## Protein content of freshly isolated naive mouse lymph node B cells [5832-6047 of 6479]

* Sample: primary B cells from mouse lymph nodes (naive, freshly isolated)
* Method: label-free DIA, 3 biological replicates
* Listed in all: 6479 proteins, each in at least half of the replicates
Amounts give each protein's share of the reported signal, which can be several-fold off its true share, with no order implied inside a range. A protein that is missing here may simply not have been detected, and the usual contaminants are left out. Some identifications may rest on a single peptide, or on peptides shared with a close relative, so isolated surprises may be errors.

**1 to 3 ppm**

| Gene | Protein id | Protein |
| --- | --- | --- |
| Abca7 | Q91V24 | ATP-binding cassette sub-family A member 7 |
| Acox1 | Q9R0H0 | Peroxisomal acyl-coenzyme A oxidase 1 |
| Adnp2 | Q8CHC8 | Activity-dependent neuroprotector homeobox protein 2 |
| Aff1 | O88573 | AF4/FMR2 family member 1 |
| Agap3 | Q8VHH5 | Arf-GAP with GTPase, ANK repeat and PH domain-containing protein 3 |
| Agtrap | Q9WVK0 | Type-1 angiotensin II receptor-associated protein |
| Aplf | Q9D842 | Aprataxin and PNK-like factor |
| Arid5a | Q3U108 | AT-rich interactive domain-containing protein 5A |
| Asb6 | Q91ZU1 | Ankyrin repeat and SOCS box protein 6 |
| Bcl9l | Q67FY2 | B-cell CLL/lymphoma 9-like protein |
| Bdp1 | Q571C7 | Transcription factor TFIIIB component B'' homolog |
| Bpnt2 | Q80V26 | Golgi-resident adenosine 3',5'-bisphosphate 3'-phosphatase |
| Camsap2 | Q8C1B1 | Calmodulin-regulated spectrin-associated protein 2 |
| Carns1 | Q6ZPS2 | Carnosine synthase 1 |
| Ccdc77 | Q9CZH8 | Coiled-coil domain-containing protein 77 |
| Ccdc82 | Q6PG04 | Coiled-coil domain-containing protein 82 |
| Ccnq | Q8QZR8 | Cyclin-Q |
| Cep131 | Q62036 | Centrosomal protein of 131 kDa |
| Ciao2b | Q9D187 | Cytosolic iron-sulfur assembly component 2B |
| Cln5 | Q3UMW8 | Bis(monoacylglycero)phosphate synthase CLN5 |
| Cmip | Q9D486 | C-Maf-inducing protein |
| Cmtr2 | Q8BWQ4 | Cap-specific mRNA (nucleoside-2'-O-)-methyltransferase 2 |
| Cnst | Q8CBC4 | Consortin |
| Col6a1 | Q04857 | Collagen alpha-1(VI) chain |
| Col6a3 | E9PWQ3 | E9Collagen, type VI, alpha 3 |
| Cox17 | P56394 | Cytochrome c oxidase copper chaperone |
| Cox7a2 | P48771 | Cytochrome c oxidase subunit 7A2, mitochondrial |
| Ctnna1 | P26231 | Catenin alpha-1 |
| D17h6s53e | Q9Z1R4 | Uncharacterized protein C6orf47 homolog |
| Dnajc14 | Q921R4 | DnaJ homolog subfamily C member 14 |
| Dpagt1 | P42867 | UDP-N-acetylglucosamine--dolichyl-phosphate N-acetylglucosaminephosphotransferase |
| Drosha | Q5HZJ0 | Ribonuclease 3 |
| Dtd2 | Q8BHA3 | D-aminoacyl-tRNA deacylase 2 |
| Dus2 | Q9D7B1 | tRNA-dihydrouridine(20) synthase [NAD(P)+]-like |
| Dusp11 | Q6NXK5 | RNA/RNP complex-1-interacting phosphatase |
| Dusp15 | Q8R4V2 | Dual specificity protein phosphatase 15 |
| Eapp | Q5BU09 | E2F-associated phosphoprotein |
| Efemp1 | Q8BPB5 | EGF-containing fibulin-like extracellular matrix protein 1 |
| Elk3 | P41971 | ETS domain-containing protein Elk-3 |
| Eme2 | Q56A04 | Structure-specific endonuclease subunit EME2 |
| Esrra | O08580 | Steroid hormone receptor ERR1 |
| Fam76a | Q922G2 | Protein FAM76A |
| Fem1aa | Q9Z2G1 | Protein fem-1 homolog A-A |
| Gabarap | Q9DCD6 | Gamma-aminobutyric acid receptor-associated protein |
| Gna11 | P21278 | Guanine nucleotide-binding protein subunit alpha-11 |
| Gngt2 | Q61017 | Guanine nucleotide-binding protein G(I)/G(S)/G(O) subunit gamma-T2 |
| Gramd1a | Q8VEF1 | Protein Aster-A |
| H2bc18 | Q64525 | Histone H2B type 2-B |
| Hbp1 | Q8R316 | HMG box-containing protein 1 |
| Hic2 | Q9JLZ6 | Hypermethylated in cancer 2 protein |
| Higd1a | Q9JLR9 | HIG1 domain family member 1A, mitochondrial |
| Ice1 | E9Q286 | Little elongation complex subunit 1 |
| Idua | P48441 | Alpha-L-iduronidase |
| Igh-VJ558 | P01758 | Ig heavy chain V region 108A |
| Ighv2-5 | A0A075B5Q3 | A0A075B5Immunoglobulin heavy variable 2-5 |
| Ino80d | Q66JY2 | INO80 complex subunit D |
| Ino80e | D3Z3H0 | D3Z3INO80 complex subunit E |
| Jarid2 | Q62315 | Protein Jumonji |
| Katnb1 | Q8BG40 | Katanin p80 WD40 repeat-containing subunit B1 |
| Lin37 | Q9D8N6 | Protein lin-37 homolog |
| Lsm14b | Q8CGC4 | Protein LSM14 homolog B |
| Ly6a | P05533 | Lymphocyte antigen 6A-2/6E-1 |
| Mafg | O54790 | Transcription factor MafG |
| Map2k5 | Q9WVS7 | Dual specificity mitogen-activated protein kinase kinase 5 |
| Mapk8 | Q91Y86 | Mitogen-activated protein kinase 8 |
| Mblac2 | Q8BL86 | Acyl-coenzyme A thioesterase MBLAC2 |
| Mlx | O08609 | Max-like protein X |
| Mnt | O08789 | Max-binding protein MNT |
| Mppe1 | Q80XL7 | Metallophosphoesterase 1 |
| Mrpl57 | Q9CQF8 | Large ribosomal subunit protein mL63 |
| Mtatp8 | P03930 | ATP synthase F(0) complex subunit 8 |
| Mterf3 | Q8R3J4 | Transcription termination factor 3, mitochondrial |
| Mtrf1l | Q8BJU9 | Peptide chain release factor 1-like, mitochondrial |
| Mvk | Q9R008 | Mevalonate kinase |
| Nck2 | O55033 | Cytoplasmic protein NCK2 |
| Nf2 | P46662 | Merlin |
| Noa1 | Q9JJG9 | Nitric oxide-associated protein 1 |
| P01660 | P01660 | Ig kappa chain V-III region PC 3741/TEPC 111 |
| Pced1b | Q8BGX1 | PC-esterase domain-containing protein 1B |
| Pdf | S4R2K0 | Peptide deformylase, mitochondrial |
| Pea15 | Q62048 | Astrocytic phosphoprotein PEA-15 |
| Pfn2 | Q9JJV2 | Profilin-2 |
| Pls3 | Q99K51 | Plastin-3 |
| Pms2 | P54279 | Mismatch repair endonuclease PMS2 |
| Polr3h | Q9D2C6 | DNA-directed RNA polymerase III subunit RPC8 |
| Prkd1 | Q62101 | Serine/threonine-protein kinase D1 |
| Pros1 | Q08761 | Vitamin K-dependent protein S |
| Q5XFZ0 | Q5XFZ0 | UPF0711 protein C18orf21 homolog |
| Qpctl | Q8BH73 | Glutaminyl-peptide cyclotransferase-like protein |
| Rab3d | P35276 | Ras-related protein Rab-3D |
| Rara | P11416 | Retinoic acid receptor alpha |
| Rbis | Q0VG62 | Ribosomal biogenesis factor |
| Rbl1 | Q64701 | Retinoblastoma-like protein 1 |
| Rbpms | Q9WVB0 | RNA-binding protein with multiple splicing |
| Rc3h1 | Q4VGL6 | Roquin-1 |
| Rhbdd1 | Q8BHC7 | Rhomboid-related protein 4 |
| Rmnd5a | Q80YQ8 | E3 ubiquitin-protein ligase RMND5A |
| Rnf115 | Q9D0C1 | E3 ubiquitin-protein ligase RNF115 |
| Rnf181 | Q9CY62 | E3 ubiquitin-protein ligase RNF181 |
| Rnf34 | Q99KR6 | E3 ubiquitin-protein ligase RNF34 |
| Selenok | Q9JLJ1 | Selenoprotein K |
| Sfmbt1 | Q9JMD1 | Scm-like with four MBT domains protein 1 |
| Slc16a1 | P53986 | Monocarboxylate transporter 1 |
| Slc25a30 | Q9CR58 | Kidney mitochondrial carrier protein 1 |
| Slc31a1 | Q8K211 | High affinity copper uptake protein 1 |
| Slc50a1 | Q9CXK4 | Sugar transporter SWEET1 |
| Slx4 | Q6P1D7 | Structure-specific endonuclease subunit SLX4 |
| Snrnp35 | Q9D384 | U11/U12 small nuclear ribonucleoprotein 35 kDa protein |
| Sos1 | Q62245 | Son of sevenless homolog 1 |
| Sppl2b | Q3TD49 | Signal peptide peptidase-like 2B |
| Srfbp1 | Q9CZ91 | Serum response factor-binding protein 1 |
| Sugp2 | Q8CH09 | SURP and G-patch domain-containing protein 2 |
| Taf1c | Q6PDZ2 | TATA box-binding protein-associated factor RNA polymerase I subunit C |
| Tgm2 | P21981 | Protein-glutamine gamma-glutamyltransferase 2 |
| Tifa | Q793I8 | TRAF-interacting protein with FHA domain-containing protein A |
| Tjap1 | Q9DCD5 | Tight junction-associated protein 1 |
| Tmc6 | Q7TN60 | Transmembrane channel-like protein 6 |
| Tmod2 | Q9JKK7 | Tropomodulin-2 |
| Tprn | A2AI08 | Taperin |
| Trip13 | Q3UA06 | Pachytene checkpoint protein 2 homolog |
| Trmt44 | Q9D2Q2 | Probable tRNA (uracil-O(2)-)-methyltransferase |
| Tspyl1 | O88852 | Testis-specific Y-encoded-like protein 1 |
| Tstd3 | Q9D0B5 | Thiosulfate sulfurtransferase/rhodanese-like domain-containing protein 3 |
| Uba52 | P62984 | Ubiquitin-ribosomal protein eL40 fusion protein |
| Ube2b | P63147 | Ubiquitin-conjugating enzyme E2 B |
| Uqcc1 | Q9CWU6 | Ubiquinol-cytochrome c reductase complex assembly factor 1 |
| Vcpkmt | Q8C436 | Protein N-lysine methyltransferase METTL21D |
| Wrn | O09053 | Bifunctional 3'-5' exonuclease/ATP-dependent helicase WRN |
| Yeats2 | Q3TUF7 | YEATS domain-containing protein 2 |
| Yif1a | Q91XB7 | Protein YIF1A |
| Zbtb4 | Q5F293 | Zinc finger and BTB domain-containing protein 4 |
| Zbtb9 | Q8CDC7 | Zinc finger and BTB domain-containing protein 9 |
| Zcchc9 | Q8R1J3 | Zinc finger CCHC domain-containing protein 9 |
| Zdhhc18 | Q5Y5T2 | Palmitoyltransferase ZDHHC18 |
| Zeb1 | Q64318 | Zinc finger E-box-binding homeobox 1 |
| Zmat1 | Q3V0C1 | Zinc finger matrin-type protein 1 |
| Znf319 | Q9ERR8 | Zinc finger protein 319 |
| Znf431 | E9QAG8 | Zinc finger protein 431 |

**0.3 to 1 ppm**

| Gene | Accession | Description |
| --- | --- | --- |
| Abca3 | Q8R420 | Phospholipid-transporting ATPase ABCA3 |
| Acbd5 | Q5XG73 | Acyl-CoA-binding domain-containing protein 5 |
| Aga | Q64191 | N(4)-(beta-N-acetylglucosaminyl)-L-asparaginase |
| Antxr2 | Q6DFX2 | Anthrax toxin receptor 2 |
| Bloc1s6 | Q9R0C0 | Biogenesis of lysosome-related organelles complex 1 subunit 6 |
| Bscl2 | Q9Z2E9 | Seipin |
| Cfb | P04186 | Complement factor B |
| Cmc4 | Q61908 | Cx9C motif-containing protein 4 |
| Cox7c | P17665 | Cytochrome c oxidase subunit 7C, mitochondrial |
| Ddah1 | Q9CWS0 | N(G),N(G)-dimethylarginine dimethylaminohydrolase 1 |
| Dus1l | Q8C2P3 | tRNA-dihydrouridine(16/17) synthase [NAD(P)(+)]-like |
| Fars2 | Q99M01 | Phenylalanine--tRNA ligase, mitochondrial |
| Fbxl15 | Q91W61 | F-box/LRR-repeat protein 15 |
| Fcho2 | Q3UQN2 | F-BAR domain only protein 2 |
| Fhit | O89106 | Bis(5'-adenosyl)-triphosphatase |
| Fmc1 | Q9CR13 | Protein FMC1 homolog |
| Focad | A2AKG8 | Focadhesin |
| Gde1 | Q9JL56 | Glycerophosphodiester phosphodiesterase 1 |
| Gemin6 | Q9CX53 | Gem-associated protein 6 |
| Grk4 | O70291 | G protein-coupled receptor kinase 4 |
| Grpel2 | O88396 | GrpE protein homolog 2, mitochondrial |
| Gtpbp6 | Q3U6U5 | Putative GTP-binding protein 6 |
| Hgfac | Q9R098 | Hepatocyte growth factor activator serine protease |
| Itpk1 | Q8BYN3 | Inositol-tetrakisphosphate 1-kinase |
| Itsn1 | Q9Z0R4 | Intersectin-1 |
| Klhl42 | Q8BFQ9 | Kelch-like protein 42 |
| Mbip | Q99LQ1 | MAP3K12-binding inhibitory protein 1 |
| Mon1a | Q6PDG8 | Vacuolar fusion protein MON1 homolog A |
| Myh10 | Q61879 | Myosin-10 |
| Nek1 | P51954 | Serine/threonine-protein kinase Nek1 |
| Niban3 | D3YZB0 | D3Niban apoptosis regulator 3 |
| Nprl3 | Q8VIJ8 | GATOR1 complex protein NPRL3 |
| Ntaq1 | Q80WB5 | Protein N-terminal glutamine amidohydrolase |
| P01746 | P01746 | Ig heavy chain V region 93G7 |
| Paat | Q9D2Q3 | ATPase PAAT |
| Ppm1e | Q80TL0 | Protein phosphatase 1E |
| Prkci | Q62074 | Protein kinase C iota type |
| Prmt7 | Q922X9 | Protein arginine N-methyltransferase 7 |
| Psen1 | P49769 | Presenilin-1 |
| Pygo2 | Q80V76 | Q80Pygopus 2 |
| Rab11fip1 | Q9D620 | Rab11 family-interacting protein 1 |
| Rcn3 | Q8BH97 | Reticulocalbin-3 |
| Reep3 | Q99KK1 | Receptor expression-enhancing protein 3 |
| Rfx3 | P48381 | Transcription factor RFX3 |
| Rps6kb1 | Q8BSK8 | Ribosomal protein S6 kinase beta-1 |
| Rusc1 | Q8BG26 | AP-4 complex accessory subunit RUSC1 |
| Scaper | B2RXS3 | B2S phase cyclin A-associated protein in the ER |
| Selenow | P63300 | Selenoprotein W |
| Senp8 | Q9D2Z4 | Sentrin-specific protease 8 |
| Sft2d1 | Q5SSN7 | Vesicle transport protein SFT2A |
| Sh2d2a | Q9QXK9 | SH2 domain-containing protein 2A |
| Shkbp1 | Q6P7W2 | SH3KBP1-binding protein 1 |
| Slain1 | Q68FF7 | SLAIN motif-containing protein 1 |
| Slc35b4 | Q8CIA5 | Nucleotide sugar transporter SLC35B4 |
| Smad1 | P70340 | Mothers against decapentaplegic homolog 1 |
| Smad3 | Q8BUN5 | Mothers against decapentaplegic homolog 3 |
| Snrk | Q8VDU5 | SNF-related serine/threonine-protein kinase |
| Spata13 | Q5DU57 | Spermatogenesis-associated protein 13 |
| Spns1 | Q8R0G7 | Protein spinster homolog 1 |
| Spryd3 | E9Q9B3 | E9Q9SPRY domain containing 3 |
| Tefm | Q5SSK3 | Transcription elongation factor, mitochondrial |
| Tmed1 | Q3V009 | Transmembrane emp24 domain-containing protein 1 |
| Tmem97 | Q8VD00 | Sigma intracellular receptor 2 |
| Tnfsf13b | Q9WU72 | Tumor necrosis factor ligand superfamily member 13B |
| Txnl4b | Q8BUH1 | Thioredoxin-like protein 4B |
| Ube2j2 | Q6P073 | Ubiquitin-conjugating enzyme E2 J2 |
| Unkl | Q5FWH2 | Putative E3 ubiquitin-protein ligase UNKL |
| Upf3a | Q3ULJ3 | Q3UPF3 regulator of nonsense transcripts homolog A (Yeast) |
| Usp28 | Q5I043 | Ubiquitin carboxyl-terminal hydrolase 28 |
| Usp33 | Q8R5K2 | Ubiquitin carboxyl-terminal hydrolase 33 |
| Usp6nl | Q80XC3 | USP6 N-terminal-like protein |
| Vps37c | Q8R105 | Vacuolar protein sorting-associated protein 37C |
| Wdr47 | Q8CGF6 | WD repeat-containing protein 47 |
| Wdtc1 | Q80ZK9 | WD and tetratricopeptide repeats protein 1 |
| Yaf2 | Q99LW6 | YY1-associated factor 2 |
| Zbtb38 | Q3LR78 | Q3CtBP-interacting BTB zinc finger protein |
| Zbtb7b | Q64321 | Zinc finger and BTB domain-containing protein 7B |
| Zfand5 | O88878 | AN1-type zinc finger protein 5 |